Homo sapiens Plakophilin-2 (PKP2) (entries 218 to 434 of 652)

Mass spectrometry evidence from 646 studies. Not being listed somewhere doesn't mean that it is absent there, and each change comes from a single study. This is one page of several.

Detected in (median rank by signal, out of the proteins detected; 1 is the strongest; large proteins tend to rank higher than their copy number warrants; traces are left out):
- HCT-15 cells; no. 2300 of 5900 (2 studies, 570 to 4000)
- CuFi-5 cells; no. 1800 of 3700 (1 study)
- NIH:OVCAR-3 cells; no. 2100 of 4900 (1 study)
- lung; no. 2800 of 8800 (3 studies, 1500 to 3700)
- Hep3B2.1-7 cells; no. 2500 of 6600 (1 study)
- RKO cells; no. 2600 of 7000 (3 studies, 2300 to 3800)
- epidermis of skin equivalent; no. 1900 of 3700 (1 study)
- MFM223 and MDA-MB-231 cells; no. 2600 of 6900 (1 study)
- KGN cells; no. 2000 of 4200 (2 studies, 1700 to 2400)
- exocrine pancreas parenchyma; no. 1500 of 2500 (1 study)
- bladder cancer cell lines; no. 2200 of 4900 (1 study)
- NUGC-4 cells; no. 1500 of 2300 (1 study)
- pancreatic neuroendocrine neoplasm; no. 2700 of 7000 (1 study)
- OE19 cells; no. 1800 of 3200 (1 study)
- SQ20B cells; no. 1800 of 3200 (1 study)
- primary hepatocytes; no. 2400 of 5400 (2 studies, 2000 to 2700)
- hippocampus; no. 2200 of 4700 (2 studies, 2100 to 2400)
- HEK293 cells; no. 2800 of 7000 (29 studies, middle half 1700 to 3700)
- HMC3 cells; no. 3000 of 8100 (2 studies, 820 to 5200)
- cholangiocytes; no. 2900 of 7500 (1 study)
- H441 cells; no. 2900 of 7600 (3 studies, 1200 to 3200)
- Ewing sarcoma cells; no. 2900 of 7300 (1 study)
- BEAS-2B cells; no. 2400 of 5100 (2 studies, 1700 to 3100)
- limbal epithelial stem cells; no. 2200 of 4100 (1 study)
- MDA-MB-231 cells; no. 2400 of 4900 (23 studies, middle half 1700 to 3000)
- OECM-1 cells; no. 2800 of 6700 (1 study)
- KBM-7 cells; no. 3000 of 7500 (1 study)
- embryonic stem cells; no. 2900 of 7200 (5 studies, 2200 to 5900)
- renal proximal tubular epithelial cells; no. 3000 of 7500 (1 study)
- QBI-293 cells; no. 2900 of 7000 (1 study)
- U2OS cells; no. 2600 of 5400 (13 studies, middle half 2200 to 3000)
- JSQ-3 cells; no. 2000 of 3300 (1 study)
- cerebellum; no. 2200 of 3900 (1 study)
- JHOC-5 cells; no. 2900 of 6900 (2 studies, 2500 to 3300)
- HEK293 Flp-In cells; no. 3200 of 8400 (1 study)
- HGEK-16 gingival keratinocytes (Homo sapiens with Aggregatibacter aphrophilus with Aggregatibacter actinomycetemcomitans); no. 2000 of 3300 (1 study)
- cytotrophoblast progenitor cells; no. 1900 of 2900 (1 study)
- kidney; no. 2600 of 5400 (2 studies, 2400 to 2900)
- HGEK-16 gingival keratinocytes (Homo sapiens with Aggregatibacter aphrophilus); no. 2100 of 3300 (1 study)
- urothelial tumoroids; no. 2200 of 3800 (1 study)
- MCF7 cells; no. 3200 of 7800 (11 studies, middle half 2500 to 3600)
- 22Rv1 cells; no. 2700 of 5600 (6 studies, 1600 to 3900)
- T47D cells; no. 2900 of 6400 (2 studies, 2800 to 2900)
- HGEK-16 gingival keratinocytes; no. 2000 of 3100 (1 study)
- T24 cells; no. 3200 of 7700 (2 studies, 2800 to 3600)
- kidney tubular epithelial cells; no. 3500 of 9200 (1 study)
- kidney cortex; no. 3000 of 6200 (1 study)
- C3A cells; no. 2200 of 3400 (1 study)
- renal proximal tubular epithelial cells (Homo sapiens with BK polyomavirus); no. 3300 of 7500 (1 study)
- OVCAR-8 cells; no. 3100 of 6600 (1 study)
- WaGa cells (Homo sapiens with Merkel cell polyomavirus); no. 2500 of 4200 (1 study)
- olfactory mucosa; no. 2200 of 3300 (1 study)
- GAMG cells; no. 3100 of 6600 (1 study)
- CaOV3 cells; no. 2700 of 5000 (1 study)
- LNCaP cells; no. 3100 of 6400 (2 studies, 2300 to 4000)
- HGEK-16 gingival keratinocytes (Homo sapiens with Aggregatibacter actinomycetemcomitans); no. 2300 of 3300 (1 study)
- VL-17A cells; no. 3100 of 6100 (1 study)
- cerebral organoids; no. 3300 of 6800 (2 studies, 3000 to 3500)
- SNU-423 cells; no. 3200 of 6600 (1 study)
- LNCaP AI cells; no. 3200 of 6700 (1 study)
- A549-ACE2 cells (Homo sapiens with Severe acute respiratory syndrome-related coronavirus); no. 2700 of 4800 (1 study)
- SKOV3-IP1 cells; no. 3200 of 6300 (1 study)
- KCNR cells; no. 3700 of 8700 (1 study)
- blood platelets; no. 2600 of 4100 (1 study)
- breast tumor; no. 2800 of 4900 (3 studies, 1400 to 3100)
- lung tumor; no. 3400 of 6800 (2 studies, 3100 to 3600)
- Hs 578T cells; no. 3000 of 5500 (1 study)
- breast; no. 3300 of 6600 (2 studies, 2000 to 4600)
- head and neck squamous cell carcinoma tumor; no. 3900 of 9200 (1 study)
- OVSAHO cells; no. 2900 of 5000 (1 study)
- SK-OV-3 cells; no. 2600 of 3900 (1 study)
- LM2 cells; no. 3600 of 7400 (1 study)
- NCI-H2030 cells; no. 3700 of 7900 (1 study)
- granulosa cells; no. 3000 of 5200 (2 studies, 2900 to 3100)
- PC-3 cells; no. 3500 of 6900 (7 studies, 740 to 5400)
- BT-474 cells; no. 3300 of 6100 (3 studies, 3100 to 4100)
- RCC4 cells; no. 3400 of 6300 (1 study)
- MCF7 and T47D cells; no. 3700 of 7400 (1 study)
- induced pluripotent stem cells; no. 3700 of 7700 (12 studies, middle half 2600 to 4200)
- A549 cells; no. 3700 of 7400 (14 studies, middle half 2900 to 4300)
- valve interstitial cells; no. 3800 of 7600 (1 study)
- HEK293T cells; no. 3600 of 7000 (20 studies, middle half 3200 to 4100)
- Flp-In 293 cells; no. 3800 of 7700 (1 study)
- HAP1 cells; no. 3700 of 7200 (8 studies, middle half 3200 to 4600)
- A549 cells (Homo sapiens with Simian adenovirus Y25 with Severe acute respiratory syndrome coronavirus 2); no. 3500 of 6400 (1 study)
- foreskin fibroblasts; no. 4200 of 9000 (1 study)
- aortic smooth muscle cells; no. 3200 of 5300 (1 study)
- cancer cell lines; no. 3600 of 6600 (1 study)
- ovarian clear cell carcinoma cells; no. 3500 of 6100 (1 study)
- MDA-MB-231-LM2 cells; no. 3300 of 5600 (1 study)
- PSN1 cells; no. 4200 of 8900 (1 study)
- HEK293A cells; no. 3000 of 4400 (1 study)
- A549-hACE2 cells (Homo sapiens with Severe acute respiratory syndrome coronavirus 2); no. 3700 of 6700 (1 study)
- MAST109 cells; no. 4300 of 8700 (1 study)
- A549-ACE2 cells (Homo sapiens with Severe acute respiratory syndrome coronavirus 2); no. 3400 of 5500 (2 studies, 2700 to 4100)
- SK-MEL-28 cells; no. 4800 of 11000 (1 study)
- ERα-CALUX cells; no. 3200 of 4700 (1 study)
- HPNE cells; no. 3200 of 4900 (1 study)
- A549-ACE2 cells; no. 3400 of 5300 (2 studies, 2500 to 4200)
- SH-SY5Y cells; no. 4500 of 9400 (3 studies, 3500 to 6000)
- A549-hACE2 cells; no. 3800 of 6700 (1 study)
- skin; no. 3400 of 5200 (1 study)
- Mast97 cells; no. 4400 of 8700 (1 study)
- astrocytes (Homo sapiens with Human immunodeficiency virus 1 with Severe acute respiratory syndrome coronavirus 2); no. 3600 of 5600 (1 study)
- colon cancer cells; no. 3800 of 6100 (1 study)
- HUVEC-CS cells; no. 3800 of 5900 (1 study)
- MIA PaCa-2 cells; no. 3800 of 6100 (3 studies, 3300 to 4100)
- LPS141 cells; no. 4000 of 6600 (1 study)
- SK-BR-3 cells; no. 3700 of 5700 (2 studies, 3700 to 3800)
- HT-1080 cells; no. 4500 of 8200 (1 study)
- DAOY cells; no. 4200 of 7000 (1 study)
- A549 cells (Homo sapiens with Human adenovirus C serotype 5); no. 3800 of 5600 (1 study)
- astrocytes (Homo sapiens with Severe acute respiratory syndrome coronavirus 2); no. 3800 of 5600 (1 study)
- LP-1 cells; no. 4700 of 8100 (1 study)
- glioblastoma cells; no. 4800 of 8700 (2 studies, 3300 to 6400)
- pancreatic cancer cells; no. 4300 of 6300 (1 study)
- K562 cells; no. 4800 of 7700 (6 studies, 720 to 4900)
- prefrontal cortex; no. 5100 of 8500 (1 study)
- SK-MEL-147 cells; no. 5000 of 8000 (1 study)
- A375 cells; no. 5000 of 7900 (2 studies, 4600 to 5400)
- Merkel cell carcinoma xenograft tumor (Homo sapiens with Mus musculus); no. 5900 of 11000 (1 study)
- A-498 cells; no. 4900 of 7400 (1 study)
- VCaP cells; no. 4800 of 7100 (1 study)

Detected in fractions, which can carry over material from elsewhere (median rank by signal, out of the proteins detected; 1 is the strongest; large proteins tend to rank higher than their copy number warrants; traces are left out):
- Caco-2 cells, membranes; no. 140 of 2600 (1 study)
- Huh7 cells, nucleus; no. 320 of 4200 (1 study)
- LAPC-4 cells, extracellular vesicles; no. 400 of 5600 (1 study)
- PNT2 cells, membranes; no. 370 of 3000 (1 study)
- HEK293T cells, extracellular vesicles; no. 440 of 4200 (1 study)
- keratinocytes, integrin adhesion complexes; no. 260 of 1500 (1 study)
- SW480 cells, extracellular vesicles; no. 300 of 1600 (2 studies, 290 to 300)
- PC-3 cells, extracellular vesicles; no. 240 of 1000 (1 study)
- HEK293 cells, polysome fractions 9-10; no. 420 of 2900 (1 study)
- HCT116 cells, mitochondria; no. 420 of 2700 (1 study)
- liver, low-speed pellet; no. 510 of 3600 (1 study)
- Caco-2 cells, extracellular vesicles; no. 360 of 1700 (1 study)
- A549 cells, early endosomes (Homo sapiens with Influenza A virus); no. 820 of 7400 (1 study)
- HEK293 cells, mitochondria; no. 570 of 3400 (5 studies, 510 to 1200)
- HEK293 cells, polysome fractions 11-20; no. 470 of 2300 (1 study)
- L363 cells, cell surface; no. 540 of 3000 (1 study)
- COLO 205 cells, extracellular vesicles; no. 490 of 2100 (1 study)
- virions (Zaire ebolavirus with Homo sapiens); no. 640 of 3300 (1 study)
- liver, RIPA-insoluble fraction; no. 440 of 1600 (1 study)
- MM.1S cells, cell surface; no. 630 of 2900 (1 study)
- HCT116 cells, nucleus; no. 710 of 3700 (2 studies, 660 to 760)
- ARPE-19 cells, early endosomes; no. 600 of 2600 (1 study)
- KM12L4a cells, culture medium; no. 790 of 2700 (1 study)
- LS1034 cells, culture medium; no. 1200 of 5700 (1 study)
- angular gyrus, sarkosyl-insoluble fraction; no. 1600 of 7500 (1 study)
- A549 cells, late endosomes (Homo sapiens with Influenza A virus); no. 2000 of 7200 (1 study)

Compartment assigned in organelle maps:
- plasma membrane; U2OS cells, U251 cells, HEK293 cells
- mitochondrion (UniProt gives nucleus and cell junction); NCI-H1568 cells, NCI-H2009 cells
- chromatin; CFBE41o- cells

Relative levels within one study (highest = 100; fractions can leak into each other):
- stomach cancer cell lines 100, large intestine cancer cell lines 92, upper aerodigestive tract cancer cell lines 83, esophagus cancer cell lines 79, down to haematopoietic and lymphoid cancer cell lines 12
- hCMEC/D3 cells plasma membrane 100, hCMEC/D3 cells crude membranes 53, HBMEC/ciB cells plasma membrane 25, HBMEC/ciB cells crude membranes 15
- HCC1937 cells 100, HCC70 cells 68, LCC2 cells 45, HCC1187 cells 41, down to BT-549 cells 20
- BT-20 cells 100, CAL-51 cells 82, HCC1143 cells 78, T47D cells 48, down to MDA-MB-157 cells 20
- HCC1937 cells 100, MDA-MB-468 cells 69, MDA-MB-231 cells 41, SUM185PE cells 32, down to BT-549 cells 19
- hepatocytes 100, Kupffer cells 6
- induced pluripotent stem cells 100, embryoid bodies 79, foreskin fibroblasts 5
- HT-29 cells 100, induced pluripotent stem cells 61, RKO cells 27
- embryoid bodies 100, embryonic stem cells 62, foreskin fibroblasts 37
- embryoid bodies 100, embryonic stem cells 32, foreskin fibroblasts 26
- SU.86.86 cells 100, KYSE-270 cells 57, COR-L24 cells 48, TT cells 1
- MKN cells 100, NUGC cells 20
- CAL-33 cells 100, HEK293T cells 12, Jurkat cells 6, SK-N-AS cells 3
- HuH-6 cells 100, HepG2 cells 27, Huh7 cells 22, Hep3B cells 20, down to HLE cells 4
- A431 cells 100, MCF7 cells 13, LPS141 cells 13, NCI-H2030 cells 10, down to K562 cells 4
- Panc 10.05 cells 100, SW1990 cells 67, HPAC cells 53, AsPC-1 cells 42, down to PANC-1 cells 1
- Huh-6 cells 100, HepG2 cells 27, Huh7 cells 22, Hep3B cells 20, down to HLE cells 4
- KURAMOCHI cells 100, NIH:OVCAR-3 cells 65, CaOV3 cells 47, OVSAHO cells 38, down to IGROV1 cells 6
- MCF10A cells 100, MDA-MB-231 cells 22, BT-549 cells 1
- fractions of MDA-MB-231 cells: small extracellular vesicles 100, motile vesicles 77, blebbisomes 64, large extracellular vesicles 36

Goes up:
- dexamethasone (1 µM, 48 h) vs untreated, in human A549 lung adenocarcinoma cells: 7.5x (n=4)
- HIV-1 and SARS-CoV-2 co-infection vs mock, in primary human brain astrocytes cultured from healthy cortical tissue: 1.5x (n=3)
- SARS-CoV-2 infection vs mock, both vehicle-treated, in primary normal human bronchial epithelial cells (NHBE) grown in culture: 1.5x (n=6)
- STBD1 siRNA knockdown vs control siRNA, in human clear cell renal cell carcinoma (ccRCC) cell line cells: 1.7x (n=3)
- 1% O2 vs 20% O2 for 7 days, in primary human coronary artery endothelial cells cultured for 7 days: 3.2x (n=5)
- STM METTL3 inhibitor vs DMSO, in cultured human cells: 1.4x (n=4)
- rosiglitazone vs solvent control, in adipocytes differentiated in culture from stromal vascular fraction cells of human subcutaneous adipose tissue: quantified only in rosiglitazone (n=7)
- embryoid body differentiation vs undifferentiated stem cells, in embryoid bodies differentiated from human H9 embryonic stem cells vs human H9 embryonic stem cells: 1.6x (n=3)
- embryoid body differentiation vs undifferentiated stem cells, in embryoid bodies differentiated from human HS980 embryonic stem cells vs human HS980 embryonic stem cells: 3.1x (n=3)
- active eosinophilic esophagitis vs controls without active disease, in esophageal biopsies from people: 5.1x (n=15)
- NAA30 knockout vs wild type, in human HAP1 cells: quantified only in NAA30 KO (n=4)
- NAA35 knockout vs wild type, in human HAP1 cells: quantified only in NAA35 KO (n=4)
- BRG1 knockout after 8 months vs early time point, in human HCT116 colorectal cancer cells: 3.2x (n=2)
- Httex1 72Q-GFP vs GFP alone, in urea-soluble insoluble fraction of human HEK293 cells transfected with huntingtin exon 1 constructs: 1.8x (n=3)
- ATP5MG-tFT expression vs no fusion protein, in human HEK293 Flp-In T-REx cells: quantified only in ATP5MG-tFT (n=4)
- TSPAN2 overexpression vs CD63 overexpression, in extracellular vesicles from human HEK-293T cells: 1.7x (n=3)
- NDUFA8 knockout vs wild type, in human HEK293T cells: 1.6x (n=3)
- NDUFB10 knockout vs wild type, in human HEK293T cells: 1.5x (n=3)
- TIMMDC1 knockout vs wild type, in human HEK293T cells: 2.1x (n=3)
- day 12 of hepatogenic differentiation vs day 0 undifferentiated, in human induced pluripotent stem cells undergoing hepatogenic differentiation: 3.4x (n=4)
- ionizing radiation-induced senescence vs proliferating cells, in human hTERT RPE-1 retinal pigment epithelial cells: 3.6x (n=4)
- induced hepatocytes vs iPSCs, both control, in induced hepatocytes differentiated from human iPSCs in culture vs human induced pluripotent stem cells: 3.9x (n=5)
- day 60 vs day 5 of maturation, wild type, in human iPSC-derived cardiomyocytes: 9.6x (n=3)
- day 17 of differentiation vs day 0, in human induced pluripotent stem cells differentiated into keratinocytes in culture: 6x (n=5)
- day 4 of differentiation vs day 0 iPSCs, in human Ff-I01 iPSCs differentiated into hepatocyte-like cells in 2D culture: 5.2x (n=2)
- day 7 of differentiation vs day 0 iPSCs, in human Ff-I01 iPSCs differentiated into hepatocyte-like cells in 2D culture: 9.1x (n=3)
- day 9 of differentiation vs day 0 iPSCs, in human Ff-I01 iPSCs differentiated into hepatocyte-like cells in 2D culture: 12x (n=3)
- day 11 of differentiation vs day 0 iPSCs, in human Ff-I01 iPSCs differentiated into hepatocyte-like cells in 2D culture: 12x (n=3); this study has 3 more such comparisons
- imatinib-resistant ImR vs parental K562, both drug-free, in human K562 chronic myeloid leukemia cells and their imatinib-resistant derivative ImR: 1.6x (n=4)
- squamous cell carcinoma vs adenocarcinoma, in early-stage non-small cell lung cancer tumours: 1.4x (n=32)
- tamoxifen-resistant (TAMR) vs parental, both serum-starved and unstimulated, in human MCF7 breast cancer cells: 1.5x (n=3)
- tamoxifen-resistant (TAMR) cells with 4-hydroxytamoxifen vs parental cells in normal medium, in human MCF7 breast cancer cells: 1.6x (n=3)
- Melbourne Medium vs conventional DMEM, both in 2D culture, in human MDA-MB-231 breast cancer cells: 1.7x (n=4)
- palbociclib 6 days vs 2 days, in human RPE1 cells arrested in G1 with palbociclib: 1.4x (n=3)
- palbociclib alone (enlarged) vs palbociclib plus Torin1 for 6 days, in human RPE1 cells arrested in G1 with palbociclib: 1.7x (n=3)
- enlarged cells vs contact-inhibited cells, both in palbociclib for 6 days, in human RPE1 cells arrested in G1 with palbociclib: 1.3x (n=3)
- rosiglitazone vs DMSO (4 days), in in vitro differentiated human SGBS adipocytes: 4.6x (n=4)
- 10 µM TBBPA vs DMSO (4 days), in in vitro differentiated human SGBS adipocytes: 1.9x (n=4)
- 10 µM TBBPS vs DMSO (4 days), in in vitro differentiated human SGBS adipocytes: 4.2x (n=4)
- 10 µM TCBPS vs DMSO (4 days), in in vitro differentiated human SGBS adipocytes: 2.6x (n=4); this study has 3 more such comparisons
- differentiation for 10 days vs undifferentiated, wild type, in human SH-SY5Y neuroblastoma cells: quantified only in WT differentiated 10 (n=3)
- MZ1-resistant vs parental, in human SUM159 breast cancer cells: quantified only in MZ1-resistant (n=4)
- 2% DMSO vs N2B27 medium without DMSO, in human naive pluripotent stem cells differentiated in 2D culture toward trophectoderm: 1.9x

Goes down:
- PeS-9 (4 µM, 48 h) vs DMSO vehicle, in human 22Rv1 prostate cancer cells: 2.7x (n=3)
- 22Rv1 prostate cancer cells vs benign RWPE-1 cells, both in MEM, in human 22Rv1 prostate cancer cells vs human RWPE-1 benign prostate epithelial cells: 2.1x (n=3)